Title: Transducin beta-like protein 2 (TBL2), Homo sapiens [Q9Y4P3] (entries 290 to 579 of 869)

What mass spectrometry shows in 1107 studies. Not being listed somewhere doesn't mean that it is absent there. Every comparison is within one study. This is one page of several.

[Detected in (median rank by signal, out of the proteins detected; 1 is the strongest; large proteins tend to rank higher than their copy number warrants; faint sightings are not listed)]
A431 cells  rank 1900 of 6200 (4 studies, 1600 to 2500)
colon  rank 1600 of 4400 (7 studies, 1100 to 3000)
EOL-1 cells  rank 1800 of 5900 (1 study)
AsPC-1 cells  rank 1500 of 4000 (3 studies, 1200 to 1800)
OVSAHO cells  rank 1700 of 5000 (1 study)
MDA-MB-435 cells  rank 1100 of 2000 (1 study)
KURAMOCHI cells  rank 1700 of 5100 (1 study)
KG-1 cells  rank 1900 of 6000 (1 study)
PC-3 and PC-3M cells  rank 1200 of 2600 (1 study)
astrocytes  rank 1700 of 4800 (2 studies, 1300 to 2100)
MDA-MB-231-LM2 cells  rank 1800 of 5600 (1 study)
RCC4 cells  rank 1900 of 6300 (1 study)
IMR-32 cells  rank 1400 of 3200 (1 study)
patient-derived glioblastoma cells  rank 1600 of 4100 (1 study)
intrahepatic cholangiocarcinoma cell lines  rank 1300 of 2700 (1 study)
mature monocyte-derived dendritic cells  rank 1500 of 3800 (1 study)
DKFZ-BT40 cells  rank 1800 of 5600 (1 study)
JSQ-3 cells  rank 1400 of 3300 (1 study)
NCI-H660 cells  rank 2400 of 9500 (1 study)
intervertebral disc (Homo sapiens with Mycobacterium tuberculosis)  rank 910 of 1400 (1 study)
RKO cells  rank 1800 of 5200 (9 studies, middle half 1700 to 1800)
fibroblasts (Homo sapiens with human cytomegalovirus)  rank 2000 of 6600 (1 study)
jejunal enteroids  rank 2000 of 6700 (1 study)
Kasumi-1 cells  rank 1800 of 5200 (2 studies, 1300 to 2200)
blood outgrowth endothelial cells  rank 2300 of 8300 (1 study)
esophagus  rank 1900 of 5800 (3 studies, 1400 to 2100)
AML blasts  rank 1900 of 5800 (2 studies, 1400 to 2400)
fibroblasts (Homo sapiens with Murine respirovirus)  rank 2100 of 7300 (1 study)
bronchial epithelial cells  rank 1700 of 4600 (2 studies, 1500 to 1800)
MM.1S cells  rank 1900 of 5600 (8 studies, middle half 1500 to 2100)
H4 cells  rank 1800 of 5100 (1 study)
Panc 10.05 cells  rank 1800 of 5500 (1 study)
HK-2 cells (Homo sapiens with Severe acute respiratory syndrome coronavirus 2)  rank 1600 of 4300 (1 study)
MCF10A cells  rank 1900 of 6000 (8 studies, middle half 1800 to 2200)
WM-266-4 cells  rank 1200 of 2500 (1 study)
BLM cells  rank 2200 of 7700 (1 study)
MDA-MB-468 cells  rank 2000 of 6200 (4 studies, 1900 to 2300)
Ramos cells  rank 1900 of 5500 (4 studies, 1300 to 2100)
aortic smooth muscle cells  rank 1800 of 5300 (1 study)
iPSC-derived myoblasts  rank 1900 of 5700 (1 study)
KYSE-270 cells  rank 2300 of 8300 (1 study)
peripheral blood leukocytes  rank 1600 of 4100 (1 study)
iPSC-derived neuronal cells  rank 2200 of 7600 (1 study)
1411H cells  rank 1200 of 2100 (1 study)
H460 cells  rank 1700 of 4800 (2 studies, 1200 to 2300)
ERα-CALUX cells  rank 1700 of 4700 (1 study)
MO3.13 cells  rank 1300 of 2400 (2 studies, 720 to 1800)
Calu-3 cells (Homo sapiens with Severe acute respiratory syndrome coronavirus 2)  rank 2200 of 7400 (4 studies, 1200 to 3200)
A549 cells (Homo sapiens with Severe acute respiratory syndrome coronavirus 2)  rank 1600 of 4100 (4 studies, 1200 to 2000)
OVCAR-8 cells  rank 2000 of 6300 (2 studies, 1100 to 2900)
head and neck squamous cell carcinoma tumor  rank 2400 of 9200 (1 study)
H441 cells  rank 2200 of 7600 (3 studies, 2100 to 2800)
H4 neuroglioma cells  rank 1500 of 3500 (1 study)
OKF6/TERT1 cells  rank 1600 of 4100 (1 study)
colon cancer cells  rank 2000 of 6100 (1 study)
HEK293 cells  rank 2000 of 6000 (44 studies, middle half 1800 to 2800)
WI-38 cells  rank 1300 of 2500 (1 study)
NB1 cells  rank 2300 of 8300 (2 studies, 2200 to 2500)
monocyte-derived mature dendritic cells (Homo sapiens with Human alphaherpesvirus 2)  rank 1600 of 3900 (1 study)
adrenal gland  rank 2000 of 6300 (3 studies, 1300 to 3100)
KG-1a cells  rank 2000 of 6000 (1 study)
mature monocyte-derived dendritic cells (Homo sapiens with human herpesvirus 2)  rank 1600 of 3800 (1 study)
ileum  rank 1500 of 3500 (1 study)
RPE1 cells  rank 1700 of 4600 (3 studies, 1200 to 2100)
PL-21 cells  rank 2000 of 5700 (1 study)
craniopharyngioma  rank 1600 of 3600 (1 study)
HCT116 cells  rank 1900 of 5300 (33 studies, middle half 1700 to 2200)
cardiac fibroblasts  rank 1500 of 3200 (2 studies, 1400 to 1600)
THP-1 cells  rank 1900 of 5100 (15 studies, middle half 1100 to 2300)
MCF-7 cells  rank 1800 of 4700 (27 studies, middle half 1300 to 2000)
UT-7 cells  rank 2000 of 5900 (1 study)
monocyte-derived mature dendritic cells  rank 1600 of 3900 (1 study)
SD-1 cells  rank 2000 of 5700 (1 study)
BT-20 cells  rank 2000 of 6000 (2 studies, 1700 to 2400)
peripheral blood leukemia cells  rank 2000 of 5600 (3 studies, 1900 to 2300)
SK-MEL-147 cells  rank 2400 of 8000 (1 study)
glioblastoma stem cells  rank 1400 of 2900 (2 studies, 1000 to 1800)
imBMEP-A cells  rank 1600 of 3500 (1 study)
ovarian clear cell carcinoma cells  rank 2100 of 6100 (1 study)
ME-1 cells  rank 2000 of 5800 (1 study)
cortical organoids  rank 1900 of 4900 (3 studies, 1700 to 3100)
rectal cancer  rank 1700 of 4000 (1 study)
PLB-985 cells  rank 2000 of 5900 (1 study)
A2780 cells  rank 2300 of 7300 (3 studies, 1700 to 3700)
oral squamous cell carcinoma  rank 1800 of 4600 (1 study)
lung  rank 1800 of 4700 (7 studies, 1100 to 2500)
tonsil  rank 1600 of 3600 (2 studies, 1500 to 1700)
SKM-1 cells  rank 2100 of 6000 (1 study)
myotubes  rank 1300 of 2500 (3 studies, 840 to 2100)
AC16 cells  rank 2100 of 6500 (2 studies, 2100 to 2200)
HT-1080 cells  rank 1900 of 5000 (5 studies, 1900 to 2400)
SK-N-BE(2) cells (Homo sapiens with Human alphaherpesvirus 3)  rank 2000 of 5600 (1 study)
iPSC-derived midbrain dopaminergic neurons  rank 2200 of 6800 (2 studies, 1800 to 2700)
SK-N-BE(2)-C cells  rank 1900 of 4700 (1 study)
SKOV3-IP1 cells  rank 2100 of 6300 (1 study)
92-1 cells  rank 1500 of 2900 (1 study)
monocyte-derived mature dendritic cells (Homo sapiens with Human alphaherpesvirus 1)  rank 1700 of 3900 (1 study)
HFF-1 cells (Homo sapiens with Monkeypox virus)  rank 1500 of 3000 (1 study)
HPNE cells  rank 1900 of 4900 (1 study)
mature monocyte-derived dendritic cells (Homo sapiens with human herpesvirus 1)  rank 1700 of 3800 (1 study)
LS174T cells  rank 1900 of 4700 (2 studies, 1500 to 2300)
BPH1 cells  rank 1100 of 1600 (1 study)
leukemic stem/progenitor cells  rank 2400 of 7800 (1 study)
OCI-AML3 cells  rank 1800 of 4300 (3 studies, 440 to 2400)
iPSC-derived retinal pigment epithelium  rank 2400 of 7600 (1 study)
NCI-H838 cells  rank 1500 of 3100 (1 study)
osteosarcoma cells  rank 2300 of 7100 (1 study)
Huh7 cells (Homo sapiens with SARS coronavirus)  rank 2200 of 6500 (1 study)
myospheres  rank 1400 of 2500 (1 study)
prostate cancer cells  rank 2500 of 8400 (2 studies, 1800 to 3300)
IMR-90 cells  rank 2400 of 7500 (1 study)
placental villi (Homo sapiens with Zika virus)  rank 1600 of 3200 (1 study)
OCI cells  rank 1500 of 2900 (1 study)
A673 cells  rank 2100 of 5900 (2 studies, 1900 to 2400)
pancreatic stroma  rank 1200 of 2000 (1 study)
NCI-H292 cells  rank 2200 of 6000 (1 study)
foreskin fibroblasts  rank 1500 of 3000 (3 studies, 1200 to 1900)
iPSC-derived cardiomyocytes  rank 2200 of 6300 (4 studies, 2000 to 2500)
urothelial tumor cells  rank 1700 of 3700 (1 study)
brain microvascular endothelial cells  rank 2000 of 4900 (5 studies, 1300 to 2700)
HepaRG cells  rank 1400 of 2400 (1 study)
placenta  rank 1300 of 2100 (2 studies, 830 to 1700)
amnion  rank 1300 of 2100 (1 study)
SUM159PT cells  rank 2100 of 5600 (5 studies, 1300 to 3200)
mobilized peripheral blood CD34+ cells  rank 2600 of 8300 (1 study)
ABC-1 cells  rank 1600 of 3300 (1 study)
HBEC3-KT cells  rank 1900 of 4600 (1 study)
N/TERT keratinocytes  rank 1900 of 4700 (1 study)
HaCaT cells  rank 2000 of 4900 (6 studies, 940 to 3000)
alveolar type 2 epithelial cells  rank 1400 of 2600 (1 study)
induced neurons  rank 2500 of 7600 (3 studies, 590 to 2800)
KCNR cells  rank 2700 of 8700 (1 study)
A375 cells  rank 2200 of 5900 (12 studies, middle half 1800 to 2900)
skin mast cells  rank 1500 of 2900 (1 study)
A1847 cells  rank 1900 of 4400 (1 study)
liver endothelial cells  rank 2600 of 8400 (1 study)
MM6 cells  rank 2200 of 5900 (1 study)
MDA-MB-231 cells  rank 2000 of 4800 (30 studies, middle half 1700 to 2300)
PL45 cells  rank 1400 of 2500 (1 study)
macrophages  rank 1800 of 3900 (1 study)
umbilical vein endothelial cells  rank 2200 of 5600 (4 studies, 1700 to 2900)
skin organoid epidermis  rank 2400 of 7100 (1 study)
PNT1A cells  rank 2100 of 5300 (1 study)
SK-MEL-2 cells  rank 2300 of 6600 (1 study)
DLD-1 cells  rank 1900 of 4200 (8 studies, middle half 1500 to 2400)
AML cells  rank 2200 of 6000 (3 studies, 1500 to 2500)
HEK293T cells  rank 2200 of 5700 (37 studies, middle half 1700 to 2600)
SW480 and SW620 cells  rank 1800 of 3700 (1 study)
EGI-1 cells  rank 2200 of 5800 (1 study)
OCI-AML5 cells  rank 2200 of 5900 (1 study)
melanoma  rank 2300 of 6100 (2 studies)
Ewing sarcoma cells  rank 2500 of 7300 (1 study)
keratinocytes  rank 1900 of 4100 (6 studies, 1400 to 2700)
T47D cells  rank 1800 of 3800 (7 studies, 1400 to 3000)
pancreatic duct-like organoids  rank 2100 of 5200 (2 studies, 1900 to 2300)
SK-OV-3 cells  rank 2000 of 4900 (2 studies, 1400 to 2600)
Expi293F cells  rank 1700 of 3400 (1 study)
liver metastasis  rank 2500 of 7000 (1 study)
SK-N-SH cells (Homo sapiens with West Nile virus)  rank 1700 of 3200 (1 study)
placental villi  rank 1700 of 3200 (1 study)
SK-N-SH cells (Homo sapiens with Japanese encephalitis virus)  rank 1700 of 3200 (1 study)
colorectal adenoma  rank 2100 of 5200 (2 studies, 1500 to 2800)
iris  rank 1600 of 2800 (1 study)
Hs 766T cells  rank 1500 of 2700 (1 study)
peripheral blood AML blasts  rank 2200 of 5500 (1 study)
primary hepatocytes  rank 2200 of 5400 (2 studies, 1900 to 2400)
limbal epithelial stem cells  rank 1900 of 4100 (1 study)
SIG-M5 cells  rank 2300 of 5800 (1 study)
SK-N-SH cells  rank 1700 of 3300 (1 study)
NCI-H1650 cells  rank 1700 of 3300 (1 study)
Mono-Mac-6 cells  rank 2300 of 6000 (1 study)
H1944 cells  rank 1600 of 2700 (1 study)
LX-2 cells  rank 2600 of 7300 (2 studies)
CFPAC-1 cells  rank 1400 of 2200 (2 studies)
blood neutrophils  rank 2100 of 5000 (1 study)
SNU-387 cells  rank 2400 of 6300 (2 studies, 1900 to 2900)
low-density neutrophils  rank 1700 of 3200 (1 study)
SiHa cells (Homo sapiens with Human papillomavirus type 16)  rank 1900 of 3900 (1 study)
honeycomb cyst airway  rank 1800 of 3500 (1 study)
AC16 cells (Homo sapiens with Severe acute respiratory syndrome coronavirus 2)  rank 2000 of 4400 (1 study)
HFF cells infected with parasites (Toxoplasma gondii with Homo sapiens)  rank 1900 of 4000 (1 study)
mammary xenograft tumor (Homo sapiens with Mus musculus)  rank 2700 of 8100 (1 study)
induced pluripotent stem cells  rank 2700 of 7700 (14 studies, middle half 2500 to 3400)
differentiated neural progenitor cells  rank 2400 of 5900 (1 study)
jejunal mucosa  rank 2500 of 6400 (1 study)
WPMY-1 cells  rank 1700 of 3100 (1 study)
BE(2)-C cells  rank 2300 of 5400 (2 studies, 2000 to 2500)
neural progenitor cells  rank 2600 of 7300 (3 studies, 2400 to 3300)
QH cells  rank 1800 of 3500 (1 study)
endometrium  rank 1900 of 4000 (1 study)
LM3 cells  rank 2200 of 5300 (1 study)
CaOV3 cells  rank 2200 of 5000 (1 study)
colorectal tumor  rank 2000 of 4000 (5 studies, 1200 to 2500)
giant cell tumor of bone cells  rank 2600 of 7000 (1 study)
intracellular in epithelial cells (Pseudomonas aeruginosa with Homo sapiens)  rank 2000 of 4200 (1 study)
EA.hy926 cells  rank 2800 of 7900 (2 studies, 1800 to 3700)
brainstem organoids  rank 1700 of 3000 (1 study)
teratoma  rank 1800 of 3400 (1 study)
OCI-Ly1 cells  rank 2800 of 7900 (1 study)
Jurkat cells  rank 2500 of 6500 (13 studies, middle half 1800 to 3000)
HPAC cells  rank 2400 of 6100 (1 study)
OMM2.5 cells  rank 1800 of 3400 (1 study)
UM-UC-3 cells  rank 2200 of 5200 (1 study)
urothelial tumoroids  rank 1900 of 3800 (1 study)
neuroepithelial stem cells  rank 1800 of 3200 (1 study)
bone marrow mesenchymal progenitor cells  rank 1900 of 3500 (1 study)
breast  rank 2600 of 6600 (2 studies, 1400 to 3800)
CD4+ CAR-T cells  rank 2300 of 5100 (1 study)
ACHN cells  rank 1900 of 3400 (1 study)
stem cell-derived cardiomyocyte aggregates  rank 2000 of 4000 (1 study)
MKN cells  rank 1500 of 2200 (1 study)
brain endothelial cells  rank 2900 of 8500 (1 study)
kidney organoids  rank 2000 of 3800 (2 studies, 1800 to 2200)
Caki-2 cells  rank 1800 of 3300 (1 study)
H1299 cells  rank 2800 of 7500 (2 studies, 2700 to 2900)
COR-L24 cells  rank 2900 of 8500 (1 study)
RD cells (Homo sapiens with Enterovirus A71)  rank 1600 of 2600 (1 study)
jejunal enterocytes  rank 2500 of 6200 (1 study)
brown adipocytes  rank 1800 of 3100 (1 study)
C-28/I2 cells  rank 2000 of 3800 (1 study)
monocytes  rank 1900 of 3400 (2 studies, 1300 to 2500)
Mast97 cells  rank 3000 of 8700 (1 study)
HGEK-16 gingival keratinocytes (Homo sapiens with Aggregatibacter aphrophilus)  rank 1900 of 3300 (1 study)
pancreatic ductal adenocarcinoma xenograft (Homo sapiens with Mus musculus)  rank 1700 of 2800 (1 study)
lung endothelial cells  rank 3000 of 8500 (1 study)
T-REx-293 cells  rank 2700 of 7100 (2 studies, 2600 to 2900)
adipose-derived stem cells  rank 1800 of 3100 (1 study)
hCMEC/D3 cells  rank 2400 of 5500 (2 studies, 2100 to 2800)
CHME3 cells  rank 2000 of 3800 (1 study)
skin tumor  rank 2600 of 6500 (1 study)
skeletal muscle fibers  rank 1900 of 3200 (1 study)
stem cell-derived cerebral organoids  rank 2500 of 5600 (1 study)
kidney  rank 2100 of 3900 (3 studies, 1900 to 2400)
MDA-MB-415 cells  rank 2100 of 4000 (1 study)
thyroid gland  rank 2100 of 4100 (2 studies)
aortic endothelial cells  rank 2600 of 6100 (2 studies, 2500 to 2700)
cardiac endothelial cells  rank 3000 of 8400 (1 study)
adipocytes  rank 2000 of 3700 (2 studies, 2000 to 2100)
Huh7 xenograft tumor (Homo sapiens with Mus musculus)  rank 2200 of 4400 (1 study)
JHOC-5 cells  rank 2800 of 6900 (2 studies, 2300 to 3200)
BJ fibroblasts  rank 1700 of 2500 (1 study)
RMG-1 cells  rank 1700 of 2500 (1 study)
iPSC-derived dopaminergic neurons  rank 3200 of 8800 (1 study)
Huh-7 Lunet cells  rank 1800 of 2700 (1 study)
SaOS-2 cells  rank 2800 of 7000 (1 study)
colon organoids  rank 2500 of 5400 (2 studies, 2000 to 3000)
MUTZ-3 cells  rank 2200 of 4200 (1 study)
podocytes  rank 1800 of 2900 (1 study)
cardiac microtissues  rank 1800 of 2800 (1 study)
RPTEC/TERT1 cells  rank 2200 of 4000 (1 study)
muscle-tendon tissue  rank 1900 of 3000 (1 study)
hESC-derived organoids  rank 2900 of 7200 (1 study)
SUIT-2 cells  rank 1700 of 2500 (1 study)
NALM-6 cells  rank 3100 of 8100 (1 study)
MEG-01 cells  rank 3000 of 7300 (2 studies, 2900 to 3100)
intestine  rank 1800 of 2600 (1 study)
neurons  rank 2600 of 5800 (1 study)
nasal epithelium ALI culture  rank 2300 of 4300 (1 study)
iPSC-derived midbrain progenitor cells  rank 2800 of 6700 (1 study)
SW1463 cells  rank 3200 of 8600 (1 study)
embryonic stem cells  rank 2900 of 6900 (5 studies, 1900 to 3700)
skin-derived mast cells  rank 2200 of 4100 (1 study)
kidney endothelial cells  rank 3200 of 8500 (1 study)
nasal epithelium ALI culture (Homo sapiens with Severe acute respiratory syndrome coronavirus 2)  rank 2300 of 4300 (1 study)
double-positive cells  rank 2700 of 5800 (1 study)
3D bone model  rank 2000 of 3300 (1 study)
OV81.2 cells  rank 3000 of 7200 (1 study)
HPB-ALL cells  rank 2000 of 3200 (1 study)
MKL-1 cells (Homo sapiens with Merkel cell polyomavirus)  rank 2200 of 3900 (1 study)
JJN-3 cells  rank 3300 of 8400 (1 study)
cardiac organoids  rank 2900 of 6600 (1 study)
choroid plexus organoids  rank 2800 of 6300 (1 study)
QBI-293 cells  rank 3000 of 7000 (1 study)
DU145 cells  rank 2800 of 6200 (2 studies, 2700 to 2900)
SW48 cells  rank 2100 of 3400 (1 study)
PeTa cells  rank 2200 of 3700 (1 study)
U2OS cells  rank 2600 of 5200 (18 studies, middle half 2000 to 2900)
kidney cortex  rank 2800 of 6200 (1 study)
CCRF-CEM cells  rank 2200 of 3600 (1 study)
prefrontal cortex  rank 3300 of 8500 (1 study)
ECRF24 cells  rank 2100 of 3300 (1 study)
HGEK-16 gingival keratinocytes  rank 2000 of 3100 (1 study)
organotypic epidermis  rank 3000 of 6700 (1 study)
HGEK-16 gingival keratinocytes (Homo sapiens with Aggregatibacter actinomycetemcomitans)  rank 2100 of 3300 (1 study)
lymphoma cell lines  rank 3500 of 9100 (1 study)
kidney tubulointerstitium  rank 3000 of 6800 (1 study)
melanoma tumor  rank 1900 of 2700 (1 study)
MAST109 cells  rank 3400 of 8700 (1 study)
thoracic aorta  rank 3000 of 6800 (1 study)
MelJuSo cells  rank 2600 of 5000 (2 studies, 1900 to 3300)